## Sushi repeat-containing protein SRPX2 (SRPX2) in Equus caballus

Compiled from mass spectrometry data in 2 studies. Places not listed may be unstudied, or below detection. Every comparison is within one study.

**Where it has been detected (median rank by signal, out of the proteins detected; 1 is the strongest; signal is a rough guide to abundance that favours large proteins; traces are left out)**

- articular cartilage	rank 35 of 3000 (1 study)
- deep digital flexor tendon	rank 520 of 3900 (1 study)
- superficial digital flexor tendon	rank 630 of 4600 (1 study)
- common digital extensor tendon	rank 1100 of 3800 (1 study)

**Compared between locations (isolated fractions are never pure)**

- Equus caballus; deep digital flexor tendon vs common digital extensor tendon: 2.6x higher (n=19)
- Equus caballus; superficial digital flexor tendon vs common digital extensor tendon: 2x higher (n=19)